# Chlorocebus sabaeus Tubulin gamma chain (TUBG1) [A0A0D9S1P2]

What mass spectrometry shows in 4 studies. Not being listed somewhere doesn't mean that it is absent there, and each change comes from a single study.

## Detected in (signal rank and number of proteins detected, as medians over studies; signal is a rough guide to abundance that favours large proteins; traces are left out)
Vero E6 cells | #600 of 5100 (2 studies, 360 to 830)
COS-7 cells | #930 of 7900 (1 study)
Vero E6 cells (Chlorocebus sabaeus with Severe acute respiratory syndrome coronavirus 2) | #960 of 4400 (3 studies, 350 to 970)